Rattus norvegicus Phospholipase A-2-activating protein (Plaa) [P54319]

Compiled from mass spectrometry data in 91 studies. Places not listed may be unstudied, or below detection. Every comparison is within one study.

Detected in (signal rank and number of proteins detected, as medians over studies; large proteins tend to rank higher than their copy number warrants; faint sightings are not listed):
* neurointermediate lobe of pituitary — rank 380 of 7400 (2 studies, 300 to 460)
* INS-1 832/13 cells — rank 530 of 3200 (1 study)
* spermatocytes — rank 640 of 4300 (1 study)
* medial prefrontal cortex — rank 660 of 4500 (1 study)
* primitive heart tube — rank 840 of 7100 (1 study)
* oligodendrocyte precursor cells — rank 590 of 3400 (1 study)
* thymus — rank 640 of 3800 (1 study)
* heart primordium — rank 910 of 7200 (1 study)
* lateral septum — rank 660 of 3800 (1 study)
* astrocytes — rank 700 of 3700 (1 study)
* spermatids — rank 770 of 4200 (1 study)
* prostate — rank 740 of 3900 (1 study)
* NR8383 cells — rank 730 of 3700 (2 studies, 500 to 960)
* C6 cells — rank 460 of 1300 (1 study)
* left atrium — rank 960 of 5600 (1 study)
* right ventricle — rank 940 of 5300 (1 study)
* Sertoli cells — rank 890 of 4400 (1 study)
* PC12 cells — rank 800 of 3600 (3 studies, 580 to 1700)
* cortical neurons — rank 780 of 3300 (2 studies, 780 to 790)
* right atrium — rank 1000 of 5700 (1 study)
* heart ventricle — rank 650 of 2100 (1 study)
* left ventricle — rank 1000 of 5400 (1 study)
* cardiomyocytes — rank 850 of 3500 (4 studies, 450 to 2100)
* NR8383 macrophages — rank 550 of 1300 (1 study)
* heart left ventricle — rank 910 of 3300 (4 studies, 730 to 1200)
* cardiomyocyte-neuron co-culture — rank 840 of 2500 (1 study)
* RCS cells — rank 980 of 3400 (1 study)
* heart — rank 960 of 3100 (12 studies, middle half 720 to 1300)
* frontal cortex — rank 1300 of 5800 (2 studies, 860 to 1800)
* cardiac fibroblasts — rank 940 of 2800 (1 study)
* hippocampus — rank 1200 of 4400 (9 studies, middle half 760 to 1300)
* liver — rank 1100 of 3400 (11 studies, middle half 1000 to 1300)
* cerebral cortex — rank 1200 of 3900 (1 study)
* trigeminal ganglion — rank 1400 of 4800 (1 study)
* spleen — rank 1000 of 2600 (1 study)
* medial amygdala — rank 1400 of 4500 (1 study)
* cultured neuronal cells — rank 1600 of 6300 (1 study)
* nucleus accumbens — rank 1600 of 5900 (2 studies, 640 to 2600)
* INS-1 cells — rank 1500 of 5000 (1 study)
* skeletal muscle — rank 1100 of 2600 (2 studies, 920 to 1300)
* brain — rank 1300 of 3200 (7 studies, 880 to 2200)
* testis — rank 1300 of 3000 (4 studies, 850 to 2200)
* cerebellar white matter — rank 1600 of 4900 (1 study)
* ovary — rank 1200 of 2400 (1 study)
* INS-1E cells — rank 1900 of 6300 (2 studies, 1200 to 2600)
* kidney — rank 1700 of 5100 (5 studies, 1300 to 2000)
* submandibular gland — rank 1600 of 4700 (1 study)
* lung — rank 1700 of 5100 (3 studies, 1200 to 1800)
* spinal cord — rank 1800 of 5500 (4 studies, 1100 to 3600)
* primary hepatocytes — rank 1100 of 2200 (1 study)
* R28 cells — rank 1600 of 4200 (1 study)
* neocortex — rank 1500 of 3300 (1 study)
* bone marrow mesenchymal stromal cells — rank 2300 of 7300 (1 study)
* cerebellum molecular layer — rank 1900 of 5100 (1 study)
* glomerulus — rank 2400 of 6200 (1 study)
* kidney tubules — rank 2400 of 5900 (1 study)

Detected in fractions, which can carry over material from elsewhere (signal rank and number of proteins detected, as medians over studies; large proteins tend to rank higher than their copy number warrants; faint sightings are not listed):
* cultured neurons, membranes — rank 370 of 2300 (1 study)
* frontal cortex, synaptosomes — rank 990 of 6700 (1 study)
* L6 myoblasts, membranes — rank 1100 of 6200 (1 study)
* INS-1E cells, cytoplasm — rank 1600 of 6800 (1 study)

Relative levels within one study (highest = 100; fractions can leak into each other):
* fractions of INS-1E cells: cytoplasm 100, whole 47, membranes 16, nucleus 11

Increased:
* membrane-enriched fraction of rat L6 myoblast cell line differentiated into myotubes; 7-day myotubes vs undifferentiated myoblasts: 1.4-fold (n=3)

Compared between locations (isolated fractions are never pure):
* Rattus norvegicus INS-1E cells; cytoplasm vs total lysate: 1.6-fold higher (n=3)
* Rattus norvegicus INS-1E cells; membrane fraction vs total lysate: 3.4-fold lower (n=3)
* Rattus norvegicus INS-1E cells; nucleus vs total lysate: 4.5-fold lower (n=3)
* Rattus norvegicus; leg muscle vs kidney: 1.6-fold higher (n=4)
* Rattus norvegicus; testis vs kidney: 1.6-fold higher (n=4)